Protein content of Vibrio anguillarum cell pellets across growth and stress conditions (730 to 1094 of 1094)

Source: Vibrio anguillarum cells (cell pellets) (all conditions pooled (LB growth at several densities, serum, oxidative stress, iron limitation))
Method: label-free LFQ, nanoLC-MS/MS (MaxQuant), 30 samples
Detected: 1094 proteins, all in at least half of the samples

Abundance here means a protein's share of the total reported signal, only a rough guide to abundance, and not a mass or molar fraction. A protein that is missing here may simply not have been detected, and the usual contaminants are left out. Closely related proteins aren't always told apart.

Rank	Symbol	Description	Amount (ppm)	Seen in
730	VAA_00801	Protein-export membrane protein SecG	85	30/30
731	VAA_01721		85	26/30
732	rnc	Ribonuclease 3	85	30/30
733	VAA_00641	Bis(5-adenosyl)-triphosphatase	85	30/30
734	VAA_03494	Uncharacterized protein	85	30/30
735	VAA_01286	Uncharacterized protein	84	29/30
736	lptE	LPS-assembly lipoprotein LptE	84	30/30
737	VAA_02467	dTDP-4-dehydro-6-deoxy-D-glucose 4-aminotransferase	84	28/30
738	yacG	DNA gyrase inhibitor YacG	84	25/30
739	VAA_00388	Putative cell division protein	83	29/30
740	rhlB	ATP-dependent RNA helicase RhlB	83	30/30
741	VAA_01785	Metal-dependent carboxypeptidase	83	30/30
742	VAA_03779	Sigma-E factor regulatory protein rseB	82	29/30
743	VAA_01778	Uncharacterized protein	82	30/30
744	VAA_01828	ABC transporter ATP-binding protein	82	30/30
745	maeA	NAD-dependent malic enzyme	82	29/30
746	trpB	Tryptophan synthase beta chain	82	30/30
747	VAA_00349	Transcriptional regulator	82	29/30
748	hisG	ATP phosphoribosyltransferase	81	30/30
749	queC	7-cyano-7-deazaguanine synthase	80	26/30
750	lldD	L-lactate dehydrogenase	79	19/30
751	rnb	Exoribonuclease 2	79	30/30
752	gloB	Hydroxyacylglutathione hydrolase	79	29/30
753	VAA_02468	Uncharacterized protein	78	30/30
754	nadE	NH(3)-dependent NAD(+) synthetase	78	29/30
755	VAA_02210	Uncharacterized protein	78	28/30
756	cmk	Cytidylate kinase	78	30/30
757	VAA_00103	Uncharacterized protein	78	29/30
758	VAA_00959	D-lactate dehydrogenase	78	29/30
759	VAA_03606	Uncharacterized protein	77	30/30
760	VAA_00921	MoxR-like ATPase	77	30/30
761	VAA_02114	Phosphoesterase	76	29/30
762	VAA_02509	Hypothetical exported protein	76	30/30
763	VAA_01989	Carboxynorspermidine synthase	76	29/30
764	VAA_00714	Peptidase, M16 family	76	30/30
765	VAA_03735	Cytochrome b	76	28/30
766	VAA_01227	Uncharacterized protein	76	18/30
767	mukE	Chromosome partition protein MukE	75	30/30
768	fmt	Methionyl-tRNA formyltransferase	75	30/30
769	rnfC	Ion-translocating oxidoreductase complex subunit C	74	17/30
770	VAA_03463	Flagellar secretion chaperone FliS	74	28/30
771	aroA	3-phosphoshikimate 1-carboxyvinyltransferase	74	30/30
772	VAA_02737	Nitrogen regulatory IIA protein	74	29/30
773	VAA_02578	Fructose-1,6-bisphosphatase	74	26/30
774	VAA_01841	Transcription regulator FNR	73	23/30
775	VAA_03580	UPF0325 protein VAA_03580	73	30/30
776	VAA_00588	Acriflavin resistance plasma membrane protein	73	29/30
777	VAA_00320	Transcriptional regulator, Cro/CI family	72	30/30
778	purK	N5-carboxyaminoimidazole ribonucleotide synthase	72	22/30
779	nadA	Quinolinate synthase A	71	30/30
780	VAA_01537	Glycerol-3-phosphate dehydrogenase	71	25/30
781	VAA_01746	Serine--pyruvate aminotransferase	71	29/30
782	VAA_03791	Cell division protein ZapA	71	27/30
783	VAA_04286		70	23/30
784	VAA_02960	Glyceraldehyde-3-phosphate dehydrogenase	70	30/30
785	lpxD	UDP-3-O-acylglucosamine N-acyltransferase	69	27/30
786	VAA_01373	Methyl-accepting chemotaxis protein	69	30/30
787	VAA_03024	Uncharacterized protein	69	28/30
788	prmB	Ribosomal protein uL3 glutamine methyltransferase	69	24/30
789	metJ	Met repressor	68	28/30
790	truD	tRNA pseudouridine synthase D	68	27/30
791	VAA_01637	Siderophore-interacting protein	68	28/30
792	VAA_03780	Anti-sigma-E factor RseA	68	30/30
793	VAA_02164		67	29/30
794	ubiE	Ubiquinone/menaquinone biosynthesis C-methyltransferase UbiE	67	25/30
795	cysS	Cysteine--tRNA ligase	67	30/30
796	seqA	Negative modulator of initiation of replication	67	30/30
797	VAA_04293	Uncharacterized protein	67	29/30
798	add	Adenosine deaminase	67	30/30
799	VAA_03130	Anaerobic glycerol-3-phosphate dehydrogenase membrane anchor	67	29/30
800	VAA_01990	Diaminobutyrate--2-oxoglutarate aminotransferase	67	30/30
801	VAA_00673	Uncharacterized protein	67	30/30
802	obg		66	30/30
803	VAA_01077	Uncharacterized protein	66	30/30
804	menB	1,4-dihydroxy-2-naphthoyl-CoA synthase	66	29/30
805	udk	Uridine kinase	66	29/30
806	VAA_03208	Hypothetical conserved protein	66	28/30
807	VAA_02359	Putative NAD(P)H nitroreductase	66	30/30
808	VAA_02974	Uncharacterized protein	65	30/30
809	VAA_01924	Delta-1-pyrroline-5-carboxylate dehydrogenase	65	27/30
810	VAA_01178	UPF0253 protein VAA_01178	65	27/30
811	engB	Probable GTP-binding protein EngB	65	24/30
812	VAA_00392	Uncharacterized protein	65	29/30
813	VAA_02118	Protein QmcA	65	30/30
814	napA	Periplasmic nitrate reductase	64	30/30
815	dapF	Diaminopimelate epimerase	64	22/30
816	VAA_03666	O-phosphoserine phosphohydrolase	64	30/30
817	VAA_01480	IOLE protein	64	27/30
818	lpp	Major outer membrane lipoprotein Lpp	64	29/30
819	VAA_02242	Pseudouridine synthase	64	28/30
820	VAA_01662	dITP/XTP pyrophosphatase	64	26/30
821	prmA	Ribosomal protein L11 methyltransferase	64	28/30
822	VAA_01172	UPF0178 protein VAA_01172	64	29/30
823	VAA_03273	3-oxoacyl-[acyl-carrier-protein] synthase	64	17/30
824	VAA_01165	Dimethylallyltransferase	63	29/30
825	VAA_01879	S1 RNA binding domain protein	63	30/30
826	VAA_03131	Uncharacterized protein	63	28/30
827	VAA_00114	t(6)A37 threonylcarbamoyladenosine biosynthesis protein TsaE	63	29/30
828	VAA_00242	Uncharacterized protein	62	26/30
829	VAA_02367	Corrinoid adenosyltransferase	62	30/30
830	ftsY	Signal recognition particle receptor FtsY	62	30/30
831	VAA_01657	Pyridoxal phosphate homeostasis protein	62	29/30
832	kdsB	3-deoxy-manno-octulosonate cytidylyltransferase	62	28/30
833	VAA_03270	3-oxoacyl-[acyl-carrier-protein] synthase	61	23/30
834	VAA_03521	Basal-body rod modification protein FlgD	61	30/30
835	VAA_02341	General negative regulator of transcription	61	28/30
836	VAA_02969	OsmC-like protein	61	22/30
837	VAA_02724	Gamma-glutamylcyclotransferase family protein	61	29/30
838	VAA_03360	UPF0352 protein VAA_03360	60	27/30
839	angM	Non-ribosomal peptide synthetase	60	28/30
840	rsmG	Ribosomal RNA small subunit methyltransferase G	60	29/30
841	VAA_03141	Succinate-semialdehyde dehydrogenase	60	29/30
842	thyA	Thymidylate synthase	60	25/30
843	rnr	Ribonuclease R	59	29/30
844	VAA_02330	Long-chain-fatty-acid--CoA ligase	59	30/30
845	VAA_0096	Plasmid partition protein A	59	22/30
846	VAA_02325	YcgL domain-containing protein VAA_02325	58	29/30
847	bamD	Outer membrane protein assembly factor BamD	58	30/30
848	VAA_00930	HNHc domain-containing protein	58	27/30
849	ybeY	Endoribonuclease YbeY	58	30/30
850	VAA_03462		58	30/30
851	VAA_02186		58	26/30
852	VAA_02238	ATP/GTP binding protein	57	22/30
853	tsaC	Threonylcarbamoyl-AMP synthase	57	28/30
854	VAA_02065	Hydrolase (HAD superfamily)	57	29/30
855	VAA_01459	Chaperone protein dnaK-related protein	57	24/30
856	VAA_03161	Cytochrome d ubiquinol oxidase subunit	57	19/30
857	VAA_02792	NAD-dependent oxidoreductase	57	28/30
858	ttcA	tRNA-cytidine(32) 2-sulfurtransferase	57	26/30
859	VAA_02624	Dihydrolipoamide dehydrogenase	57	29/30
860	VAA_00011	Antitoxin	57	26/30
861	secD	Protein translocase subunit SecD	56	28/30
862	VAA_03026	FHA domain-containing protein	56	25/30
863	VAA_03246		56	30/30
864	VAA_03528	Uncharacterized protein	56	30/30
865	era		56	25/30
866	VAA_02970	Probable maltose O-acetyltransferase	56	28/30
867	VAA_03672	Nucleoside permease	56	17/30
868	xseB	Exodeoxyribonuclease 7 small subunit	56	26/30
869	Q6W4N4	Putative SpnT protein	55	28/30
870	msrB	Peptide methionine sulfoxide reductase MsrB	55	30/30
871	VAA_03732	Stringent starvation protein B	55	30/30
872	VAA_02627	DD-transpeptidase	55	21/30
873	VAA_00870	Acetolactate synthase	54	29/30
874	Q6W4R3	ParB domain-containing protein	54	30/30
875	VAA_01934	Methyl-accepting chemotaxis protein	54	28/30
876	VAA_02161	ATP-dependent Zn protease	54	22/30
877	VAA_01748	Methionine synthase	54	18/30
878	VAA_03060	Type I secretion outer membrane	53	29/30
879	VAA_00837		53	27/30
880	VAA_03212	UPF0227 protein VAA_03212	53	28/30
881	VAA_01883	Phospho-2-dehydro-3-deoxyheptonate aldolase	53	24/30
882	VAA_01088	PhoH-like protein	52	30/30
883	queF	NADPH-dependent 7-cyano-7-deazaguanine reductase	52	30/30
884	VAA_02750	Toluene transport system Ttg2C protein	52	25/30
885	fatB	Ferric-anguibactin-binding protein FatB	52	29/30
886	VAA_02069	Outer membrane porin F	51	24/30
887	purN	Phosphoribosylglycinamide formyltransferase	51	20/30
888	VAA_03116		51	28/30
889	VAA_03030	ATP-grasp domain-containing protein	50	29/30
890	VAA_04300	Glutathione S-transferase	49	24/30
891	VAA_02384	Phosphorelay protein LuxU	49	25/30
892	VAA_03776	Signal peptidase I	49	25/30
893	cheB	Protein-glutamate methylesterase/protein-glutamine glutaminase	48	30/30
894	VAA_03267	Uncharacterized protein	48	29/30
895	iscR	HTH-type transcriptional regulator IscR	47	27/30
896	VAA_00894	TPR_REGION domain-containing protein	47	19/30
897	VAA_00909	Transcriptional regulator, TetR family	47	26/30
898	VAA_01838	Uncharacterized protein	47	23/30
899	aroC	Chorismate synthase	47	26/30
900	VAA_01110	Transcriptional regulator, TetR family	47	29/30
901	fliA	RNA polymerase sigma factor FliA	46	24/30
902	VAA_00684	Hydrolase	46	16/30
903	parE	DNA topoisomerase 4 subunit B	46	20/30
904	VAA_02339	Protease 4	46	28/30
905	VAA_03020	Uncharacterized protein	46	25/30
906	ispG	4-hydroxy-3-methylbut-2-en-1-yl diphosphate synthase (flavodoxin)	46	29/30
907	VAA_00232	Zn_dep_PLPC domain-containing protein	46	25/30
908	VAA_02033	Mannose-6-phosphate isomerase	45	24/30
909	VAA_01799	Uncharacterized protein	45	24/30
910	VAA_02219	Transcriptional regulator, RpiR family	45	29/30
911	pyrE	Orotate phosphoribosyltransferase	45	28/30
912	hisF	Imidazole glycerol phosphate synthase subunit HisF	44	26/30
913	crl	Sigma factor-binding protein Crl	44	20/30
914	rimK	Probable alpha-L-glutamate ligase	44	25/30
915	zipA	Cell division protein ZipA	44	22/30
916	VAA_03336	DNase, TatD family	44	16/30
917	cysC	Adenylyl-sulfate kinase	43	19/30
918	VAA_03675	UPF0246 protein VAA_03675	43	26/30
919	VAA_01923	Bifunctional protein PutA	43	22/30
920	minE	Cell division topological specificity factor	43	28/30
921	VAA_01325	Putative phospholipid-binding protein	42	29/30
922	dusA	tRNA-dihydrouridine(20/20a) synthase	42	28/30
923	VAA_02481	O-antigen export system ATP-binding protein	42	29/30
924	VAA_03324	Protease SohB family	42	29/30
925	moaC	Cyclic pyranopterin monophosphate synthase	42	25/30
926	VAA_00325	Protein Translation Initiation Factor 1	41	16/30
927	VAA_00262	Replicative DNA helicase	41	25/30
928	rsmA	Ribosomal RNA small subunit methyltransferase A	41	25/30
929	VAA_03372		41	28/30
930	VAA_03796	Acetolactate synthase	41	25/30
931	dxs	1-deoxy-D-xylulose-5-phosphate synthase	41	26/30
932	rlmN	Dual-specificity RNA methyltransferase RlmN	41	24/30
933	VAA_03455	Flagellar assembly protein FliH	41	29/30
934	pcnB	Poly(A) polymerase I	41	29/30
935	rsmH	Ribosomal RNA small subunit methyltransferase H	41	26/30
936	gpsA	Glycerol-3-phosphate dehydrogenase	41	28/30
937	VAA_03350	Pseudouridine synthase	41	28/30
938	Q6W4R2	AAA_31 domain-containing protein	40	26/30
939	hisA	1-(5-phosphoribosyl)-5-[(5-phosphoribosylamino)methylideneamino] imidazole-4-carboxamide isomerase	40	25/30
940	truB	tRNA pseudouridine synthase B	40	25/30
941	psd	Phosphatidylserine decarboxylase proenzyme	40	18/30
942	VAA_00833	Probable chromosome-partitioning protein ParB	40	29/30
943	VAA_02501	Glycosyltransferase	40	28/30
944	VAA_01949	Uroporphyrin-III C-methyltransferase	40	30/30
945	VAA_00914	Dihydroxyacetone phosphate acyltransferase	40	30/30
946	truA	tRNA pseudouridine synthase A	40	22/30
947	VAA_03758	Putative pit accessory protein	39	18/30
948	VAA_02340	Asparaginase	39	26/30
949	VAA_02801	Membrane protein LAPB	39	25/30
950	orn	Oligoribonuclease	39	28/30
951	VAA_01601	ATP-dependent Zn protease	39	25/30
952	mnmE	tRNA modification GTPase MnmE	39	22/30
953	VAA_012817	Phosphatase/phosphohexomutase family protein	39	23/30
954	VAA_03532	Flagellar protein FlgT	39	22/30
955	VAA_01177	Uncharacterized protein	39	27/30
956	aroB	3-dehydroquinate synthase	37	27/30
957	deoB	Phosphopentomutase	37	16/30
958	cysA	Sulfate/thiosulfate import ATP-binding protein CysA	37	18/30
959	VAA_01451	6-phospho-beta-glucosidase	37	29/30
960	thiI	tRNA sulfurtransferase	37	29/30
961	VAA_00529	Isocitrase	37	24/30
962	VAA_01078	Outer membrane porin protein	37	28/30
963	VAA_01115	Uncharacterized protein	37	27/30
964	VAA_03299	Lactoylglutathione lyase	37	28/30
965	VAA_01733	General secretion pathway protein D	36	27/30
966	VAA_00698	Cysteine synthase	36	18/30
967	VAA_02163	Glutathione synthase/Ribosomal protein S6 modification	36	27/30
968	malK	Maltose/maltodextrin import ATP-binding protein MalK	36	28/30
969	VAA_01683	Farnesyl pyrophosphate synthetase	35	29/30
970	VAA_02919	ATP-dependent RNA helicase	35	25/30
971	VAA_00599	SPOR domain-containing protein	35	28/30
972	thiG	Thiazole synthase	35	29/30
973	VAA_00183	Mechanosensitive ion channel	35	26/30
974	VAA_00237	Uncharacterized protein	35	24/30
975	VAA_03189	Pyruvate formate-lyase-activating enzyme	35	27/30
976	VAA_01575	Molybdate-binding protein	35	24/30
977	VAA_00528	Acetoin utilization acuB protein	35	23/30
978	VAA_02648	Arginine N-succinyltransferase, beta chain	34	24/30
979	VAA_01385	Hemin-binding periplasmic protein hmuT	34	23/30
980	VAA_01401	Hydroxyacylglutathione hydrolase	33	29/30
981	VAA_01309	Outer membrane protein	33	27/30
982	VAA_02533	Uncharacterized protein	33	20/30
983	epmA	Elongation factor P--(R)-beta-lysine ligase	33	22/30
984	VAA_00462	Soluble pyridine nucleotide transhydrogenase	33	20/30
985	VAA_00433	Bifunctional chorismate mutase/prephenate dehydratase	33	26/30
986	VAA_03694	Glutamate synthase	32	28/30
987	hscB	Co-chaperone protein HscB homolog	32	18/30
988	VAA_00361	Integral membrane protein	32	24/30
989	trpD	Anthranilate phosphoribosyltransferase	32	30/30
990	VAA_00602	PBPb domain-containing protein	32	30/30
991	VAA_02007	Uncharacterized protein	32	20/30
992	VAA_01985	Glycine cleavage system transcriptional repressor	32	27/30
993	VAA_02349	UPF0260 protein VAA_02349	31	22/30
994	VAA_01021	Ribosome biogenesis GTPase A	31	22/30
995	VAA_03134	Uncharacterized protein	31	19/30
996	VAA_03524	Protein-glutamate O-methyltransferase	31	27/30
997	betA	Oxygen-dependent choline dehydrogenase	31	16/30
998	tusA	Sulfur carrier protein TusA	31	16/30
999	VAA_01840	Universal stress protein family	30	18/30
1000	VAA_02260	Uncharacterized protein	30	25/30
1001	VAA_03696	Uncharacterized protein	30	23/30
1002	VAA_1440	Methyl-accepting chemotaxis protein	30	28/30
1003	ligA	DNA ligase	30	27/30
1004	nrdR	Transcriptional repressor NrdR	29	26/30
1005	cysH	Phosphoadenosine phosphosulfate reductase	29	19/30
1006	VAA_03693	Glutamate synthase	29	26/30
1007	VAA_03756	Putative adenylate cyclase family	29	29/30
1008	VAA_01202	L-tryptophan indole-lyase	29	16/30
1009	VAA_02620	Citrulline--aspartate ligase	29	28/30
1010	astE	Succinylglutamate desuccinylase	29	25/30
1011	tmk	Thymidylate kinase	28	17/30
1012	VAA_03028	Uncharacterized protein	28	24/30
1013	VAA_00896		28	15/30
1014	nadK	NAD kinase	28	25/30
1015	VAA_03451	Flagellar hook-length control protein	28	27/30
1016	VAA_02100	Uncharacterized protein	28	19/30
1017	VAA_03256	Putative O-methyltransferase	28	27/30
1018	bioD	ATP-dependent dethiobiotin synthetase BioD	27	19/30
1019	VAA_00738	Single-stranded-DNA-specific exonuclease RecJ	27	22/30
1020	VAA_02510		26	21/30
1021	VAA_02941	Uncharacterized protein	26	30/30
1022	rnd	Ribonuclease D	26	24/30
1023	VAA_01582	Two-component response regulator	26	25/30
1024	VAA_00772	N,N-diacetylchitobiose phosphorylase	26	24/30
1025	VAA_00543	Phosphate regulon transcriptional regulatory protein PhoB	25	16/30
1026	VAA_01471	Myo-inositol 2-dehydrogenase	25	21/30
1027	dusB	tRNA-dihydrouridine synthase B	24	25/30
1028	VAA_03321	Deoxyguanosinetriphosphate triphosphohydrolase-like protein	24	23/30
1029	polA	DNA polymerase I	24	25/30
1030	VAA_00228	SH3 domain-containing protein	23	25/30
1031	VAA_00978	Uncharacterized protein	23	20/30
1032	VAA_02247	Anthranilate synthase component 1	23	25/30
1033	Q6W4R5	Uncharacterized protein	23	26/30
1034	VAA_00326	Uncharacterized protein	23	28/30
1035	VAA_03120	UPF0263 protein VAA_03120	23	15/30
1036	Q6W4S6	Putative ABC transporter	23	20/30
1037	VAA_01677	Dihydrofolate reductase	22	20/30
1038	VAA_01651	Ribosomal RNA small subunit methyltransferase E	22	16/30
1039	VAA_02519	Uncharacterized protein	22	17/30
1040	Q6W4Q9	Uncharacterized protein	22	15/30
1041	VAA_03245		22	26/30
1042	VAA_01277	Phosphoglucomutase	22	15/30
1043	VAA_01007		22	20/30
1044	VAA_03538		22	15/30
1045	VAA_02528	Uncharacterized protein	21	22/30
1046	VAA_02873	Uncharacterized protein	21	19/30
1047	VAA_03275	AAA_15 domain-containing protein	21	23/30
1048	VAA_00291	Type I restriction-modification system specificity	20	17/30
1049	hflX		20	24/30
1050	VAA_01128	UDP-N-acetyl-D-mannosamine 6-dehydrogenase	20	22/30
1051	VAA_01791	4-hydroxyphenylpyruvate dioxygenase	20	23/30
1052	VAA_02465	Glycosyltransferase involved in cell wall	20	22/30
1053	VAA_03496	Cys-tRNA(Pro)/Cys-tRNA(Cys) deacylase	20	30/30
1054	VAA_03192	Serine protein kinase	19	23/30
1055	VAA_01551	Glycerol-3-phosphate dehydrogenase	19	20/30
1056	secF	Protein-export membrane protein SecF	18	23/30
1057	VAA_02662	Asparaginase	18	18/30
1058	VAA_02053	Tricarboxylate-binding protein	18	24/30
1059	VAA_02162	Hypothetical membrane spanning protein	18	16/30
1060	VAA_02379	Molybdopterin converting factor, small subunit	17	15/30
1061	VAA_01171	Uncharacterized protein	17	20/30
1062	VAA_03008	Guanylate cyclase domain-containing protein	17	20/30
1063	VAA_03177	Methyl-accepting chemotaxis protein	17	15/30
1064	flgI	Flagellar P-ring protein	16	24/30
1065	thiL	Thiamine-monophosphate kinase	16	23/30
1066	VAA_02587		16	17/30
1067	VAA_01943	Hemolysin co-regulated protein	15	17/30
1068	uup	ATP-binding protein Uup	15	17/30
1069	VAA_03391	Flagella-associated GTP-binding protein	14	15/30
1070	VAA_01545		14	21/30
1071	tdk	Thymidine kinase	14	18/30
1072	rlmE	Ribosomal RNA large subunit methyltransferase E	14	16/30
1073	pcm	Protein-L-isoaspartate O-methyltransferase	13	18/30
1074	secE	Protein translocase subunit SecE	13	19/30
1075	VAA_01312	Glycerol-3-phosphate transporter	13	21/30
1076	cmoA	Carboxy-S-adenosyl-L-methionine synthase	13	15/30
1077	VAA_02143	Alpha-galactosidase	13	19/30
1078	ubiX	Flavin prenyltransferase UbiX	12	18/30
1079	VAA_02204	Inosine-guanosine kinase	12	17/30
1080	VAA_00283	Transcriptional regulator	12	17/30
1081	VAA_01140	Trehalose-6-phosphate hydrolase	11	20/30
1082	VAA_00205	Thiamin-phosphate pyrophosphorylase	11	17/30
1083	VAA_02395	Isochorismatase	10	15/30
1084	VAA_03257	Ketoacyl_synth_N domain-containing protein	9.5	15/30
1085	VAA_01347	Flavodoxin	8.5	15/30
1086	VAA_01188	S-formylglutathione hydrolase	8.4	18/30
1087	VAA_02889		7.5	17/30
1088	VAA_01901		6.2	21/30
1089	VAA_01790	Tripeptidase T	5.8	28/30
1090	VAA_01118	Beta-D-Glcp beta-1,4-N-acetylmannosaminyltransferase	5.8	18/30
1091	VAA_02034	PTS system, mannose-specific IIAB component	5.6	16/30
1092	VAA_02894	Maltodextrin-binding protein	5.2	25/30
1093	VAA_01092	Putative alpha helical protein	4.5	25/30
1094	VAA_01268	Sensory transduction protein kinase	2.7	16/30